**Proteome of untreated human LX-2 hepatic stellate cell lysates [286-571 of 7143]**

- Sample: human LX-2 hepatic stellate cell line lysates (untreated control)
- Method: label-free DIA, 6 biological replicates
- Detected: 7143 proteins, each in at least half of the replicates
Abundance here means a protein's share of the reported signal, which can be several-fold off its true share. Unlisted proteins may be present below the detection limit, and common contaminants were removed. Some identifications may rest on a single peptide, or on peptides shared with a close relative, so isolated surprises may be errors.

| rank | gene name | abundance (%) |
| --- | --- | --- |
| 286 | RTN3 | 0.056 |
| 287 | PHB1 | 0.055 |
| 288 | YWHAH | 0.055 |
| 289 | GPI | 0.055 |
| 290 | RPL11 | 0.055 |
| 291 | PHB2 | 0.055 |
| 292 | CDC42 | 0.055 |
| 293 | ATP1A1 | 0.055 |
| 294 | MAPRE1 | 0.054 |
| 295 | HNRNPH1 | 0.054 |
| 296 | PRPF19 | 0.054 |
| 297 | SRSF3 | 0.053 |
| 298 | XRCC6 | 0.053 |
| 299 | H3-7 | 0.053 |
| 300 | EHD1 | 0.053 |
| 301 | DBI | 0.053 |
| 302 | SLC25A24 | 0.053 |
| 303 | XPO1 | 0.053 |
| 304 | CAPZA1 | 0.053 |
| 305 | PPP2CA | 0.053 |
| 306 | RPLP0 | 0.053 |
| 307 | ACOT7 | 0.052 |
| 308 | SUMO2 | 0.052 |
| 309 | CSE1L | 0.052 |
| 310 | ATP2A2 | 0.052 |
| 311 | SRI | 0.052 |
| 312 | XRCC5 | 0.051 |
| 313 | YBX1 | 0.051 |
| 314 | NFKB2 | 0.051 |
| 315 | CS | 0.051 |
| 316 | PRKCSH | 0.051 |
| 317 | CCT8 | 0.051 |
| 318 | CNN3 | 0.051 |
| 319 | MTHFD1 | 0.051 |
| 320 | DYNC1H1 | 0.051 |
| 321 | PDIA6 | 0.051 |
| 322 | PA2G4 | 0.051 |
| 323 | RPN1 | 0.051 |
| 324 | SDHA | 0.05 |
| 325 | TLN1 | 0.05 |
| 326 | CACYBP | 0.05 |
| 327 | LMNB2 | 0.05 |
| 328 | SNRPD2 | 0.05 |
| 329 | FUS | 0.05 |
| 330 | ARF4 | 0.05 |
| 331 | PSMB6 | 0.05 |
| 332 | RPS16 | 0.05 |
| 333 | ARPC3 | 0.05 |
| 334 | RPS7 | 0.05 |
| 335 | DCAF6 | 0.05 |
| 336 | HSPH1 | 0.049 |
| 337 | GNA13 | 0.049 |
| 338 | RPL9 | 0.049 |
| 339 | HNRNPU | 0.049 |
| 340 | PSMA1 | 0.049 |
| 341 | PSAP | 0.048 |
| 342 | CALU | 0.048 |
| 343 | NSFL1C | 0.048 |
| 344 | TPD52L2 | 0.048 |
| 345 | CAPN1 | 0.048 |
| 346 | ARHGEF1 | 0.048 |
| 347 | UBE2V1 | 0.048 |
| 348 | PREB | 0.048 |
| 349 | CUTA | 0.048 |
| 350 | DDX17 | 0.048 |
| 351 | RPL34 | 0.047 |
| 352 | RAB8B | 0.047 |
| 353 | EIF2S1 | 0.047 |
| 354 | TFRC | 0.047 |
| 355 | CAPZB | 0.047 |
| 356 | S100A10 | 0.047 |
| 357 | RPL17 | 0.047 |
| 358 | RPS10 | 0.047 |
| 359 | NPEPPS | 0.046 |
| 360 | PRDX2 | 0.046 |
| 361 | RPS19 | 0.046 |
| 362 | PGRMC1 | 0.046 |
| 363 | RPS25 | 0.046 |
| 364 | ACSL4 | 0.046 |
| 365 | APMAP | 0.046 |
| 366 | FKBP3 | 0.046 |
| 367 | ARPC4 | 0.045 |
| 368 | VPS35 | 0.045 |
| 369 | GLO1 | 0.045 |
| 370 | C10orf67 | 0.045 |
| 371 | PGRMC2 | 0.045 |
| 372 | TAGLN | 0.045 |
| 373 | AKR1B1 | 0.044 |
| 374 | MAPK1 | 0.044 |
| 375 | ALDH7A1 | 0.044 |
| 376 | IMPDH2 | 0.044 |
| 377 | SEPTIN11 | 0.044 |
| 378 | FEN1 | 0.044 |
| 379 | HDGF | 0.043 |
| 380 | HSPA4 | 0.043 |
| 381 | EEA1 | 0.043 |
| 382 | SRSF2 | 0.043 |
| 383 | CYB5R3 | 0.043 |
| 384 | CCT3 | 0.043 |
| 385 | TARDBP | 0.043 |
| 386 | MCM7 | 0.043 |
| 387 | ESYT1 | 0.042 |
| 388 | PPP1R21 | 0.042 |
| 389 | RPS17 | 0.042 |
| 390 | SYNCRIP | 0.042 |
| 391 | RBM3 | 0.042 |
| 392 | MAP1B | 0.042 |
| 393 | NACA | 0.042 |
| 394 | CSTB | 0.042 |
| 395 | HK1 | 0.042 |
| 396 | PLEC | 0.042 |
| 397 | CNDP2 | 0.042 |
| 398 | PABPC1 | 0.042 |
| 399 | TALDO1 | 0.041 |
| 400 | TCP1 | 0.041 |
| 401 | MCM3 | 0.041 |
| 402 | CCT2 | 0.041 |
| 403 | RPL5 | 0.041 |
| 404 | MCM4 | 0.041 |
| 405 | UBA1 | 0.041 |
| 406 | CDKN2A | 0.041 |
| 407 | RBBP7 | 0.041 |
| 408 | SMS | 0.041 |
| 409 | SEPTIN2 | 0.041 |
| 410 | RPL10 | 0.04 |
| 411 | ALDH9A1 | 0.04 |
| 412 | GART | 0.04 |
| 413 | PSMA5 | 0.04 |
| 414 | PPP1CB | 0.04 |
| 415 | FKBP4 | 0.04 |
| 416 | TKTL2 | 0.04 |
| 417 | MYH10 | 0.04 |
| 418 | PACSIN2 | 0.04 |
| 419 | CBR1 | 0.04 |
| 420 | GMPS | 0.04 |
| 421 | BCAP31 | 0.04 |
| 422 | RUVBL2 | 0.04 |
| 423 | RAB5C | 0.04 |
| 424 | SUGT1 | 0.04 |
| 425 | RPL35A | 0.04 |
| 426 | ACTR2 | 0.04 |
| 427 | RPL18A | 0.039 |
| 428 | CALD1 | 0.039 |
| 429 | ACSL3 | 0.039 |
| 430 | HNRNPC | 0.039 |
| 431 | CCT6A | 0.039 |
| 432 | CAPN2 | 0.039 |
| 433 | PLIN3 | 0.039 |
| 434 | DHCR24 | 0.039 |
| 435 | PDIA4 | 0.039 |
| 436 | PAICS | 0.039 |
| 437 | CCT4 | 0.039 |
| 438 | EIF2S3 | 0.038 |
| 439 | SNRPE | 0.038 |
| 440 | MCM2 | 0.038 |
| 441 | DYNLL1 | 0.038 |
| 442 | KPNA2 | 0.038 |
| 443 | YAP1 | 0.038 |
| 444 | HDLBP | 0.038 |
| 445 | BUB3 | 0.038 |
| 446 | HM13 | 0.038 |
| 447 | FKBP2 | 0.038 |
| 448 | CARHSP1 | 0.038 |
| 449 | RARS1 | 0.038 |
| 450 | CYP51A1 | 0.038 |
| 451 | PODXL | 0.038 |
| 452 | VDAC2 | 0.037 |
| 453 | RPL24 | 0.037 |
| 454 | G3BP1 | 0.037 |
| 455 | ALCAM | 0.037 |
| 456 | TXNDC5 | 0.037 |
| 457 | OTUB1 | 0.037 |
| 458 | GOT2 | 0.037 |
| 459 | SLC25A1 | 0.037 |
| 460 | RPS23 | 0.037 |
| 461 | TPT1 | 0.037 |
| 462 | PSMA7 | 0.037 |
| 463 | NAP1L4 | 0.037 |
| 464 | PRKAA1 | 0.036 |
| 465 | PYGB | 0.036 |
| 466 | APOL2 | 0.036 |
| 467 | TSN | 0.036 |
| 468 | DDAH1 | 0.036 |
| 469 | IGSF8 | 0.036 |
| 470 | NIBAN2 | 0.036 |
| 471 | SNRPGP15/SNRPG | 0.036 |
| 472 | ANP32A | 0.036 |
| 473 | ACTR1A | 0.036 |
| 474 | NME1 | 0.036 |
| 475 | RRBP1 | 0.036 |
| 476 | AP3B1 | 0.036 |
| 477 | MAPK15 | 0.036 |
| 478 | IMPDH1 | 0.036 |
| 479 | VKORC1 | 0.036 |
| 480 | SUMO1 | 0.036 |
| 481 | TFAM | 0.036 |
| 482 | SRRT | 0.035 |
| 483 | CHMP4B | 0.035 |
| 484 | LAMP1 | 0.035 |
| 485 | CTNNA1 | 0.035 |
| 486 | SURF4 | 0.035 |
| 487 | HEBP1 | 0.035 |
| 488 | RRAS | 0.035 |
| 489 | DTYMK | 0.035 |
| 490 | DLD | 0.035 |
| 491 | SRP14 | 0.035 |
| 492 | PSMF1 | 0.034 |
| 493 | NASP | 0.034 |
| 494 | PRKDC | 0.034 |
| 495 | ADH5 | 0.034 |
| 496 | FADS2 | 0.034 |
| 497 | CORO1C | 0.034 |
| 498 | MAT2A | 0.034 |
| 499 | PTBP1 | 0.034 |
| 500 | RPL39/RPL39P5 | 0.034 |
| 501 | SAMHD1 | 0.034 |
| 502 | PRMT1 | 0.034 |
| 503 | GNAI2 | 0.034 |
| 504 | WBP2 | 0.034 |
| 505 | LAMP2 | 0.034 |
| 506 | RPS24 | 0.033 |
| 507 | HSPA1L | 0.033 |
| 508 | SLC25A6 | 0.033 |
| 509 | SEC22B | 0.033 |
| 510 | CAND1 | 0.033 |
| 511 | ACADVL | 0.033 |
| 512 | EMD | 0.033 |
| 513 | PSMB1 | 0.033 |
| 514 | DAD1 | 0.033 |
| 515 | RPN2 | 0.033 |
| 516 | PSMD11 | 0.033 |
| 517 | ANXA7 | 0.033 |
| 518 | LRRC59 | 0.033 |
| 519 | PCMT1 | 0.033 |
| 520 | EIF4B | 0.033 |
| 521 | LMAN2 | 0.033 |
| 522 | COTL1 | 0.032 |
| 523 | CRIP2 | 0.032 |
| 524 | HSD17B4 | 0.032 |
| 525 | APEX1 | 0.032 |
| 526 | DDX3X | 0.032 |
| 527 | RUVBL1 | 0.032 |
| 528 | PSMB2 | 0.032 |
| 529 | SUPT16H | 0.032 |
| 530 | SMCHD1 | 0.032 |
| 531 | PSMB4 | 0.032 |
| 532 | TMX1 | 0.032 |
| 533 | UPF1 | 0.032 |
| 534 | CD9 | 0.032 |
| 535 | ITGB1 | 0.032 |
| 536 | CCT7 | 0.032 |
| 537 | RPL37A | 0.032 |
| 538 | EIF4G1 | 0.032 |
| 539 | RECQL | 0.032 |
| 540 | TPM1 | 0.032 |
| 541 | DBN1 | 0.032 |
| 542 | NSDHL | 0.032 |
| 543 | MCM5 | 0.032 |
| 544 | ARPC2 | 0.032 |
| 545 | RNH1 | 0.031 |
| 546 | SYPL1 | 0.031 |
| 547 | ARPC5 | 0.031 |
| 548 | DST | 0.031 |
| 549 | COPZ1 | 0.031 |
| 550 | TXNL1 | 0.031 |
| 551 | PSMD1 | 0.031 |
| 552 | AARS1 | 0.031 |
| 553 | RPL29 | 0.031 |
| 554 | GOT1 | 0.031 |
| 555 | C1QBP | 0.031 |
| 556 | CPNE1 | 0.031 |
| 557 | ARFGEF1 | 0.031 |
| 558 | UBE2K | 0.031 |
| 559 | USP14 | 0.031 |
| 560 | SEPTIN9 | 0.031 |
| 561 | ATP5PD | 0.031 |
| 562 | SEPTIN7 | 0.031 |
| 563 | NUTF2 | 0.031 |
| 564 | GLS | 0.031 |
| 565 | RHOC | 0.03 |
| 566 | ERP44 | 0.03 |
| 567 | FHL1 | 0.03 |
| 568 | TXNDC17 | 0.03 |
| 569 | SPTBN1 | 0.03 |
| 570 | PDLIM7 | 0.03 |
| 571 | PFDN2 | 0.03 |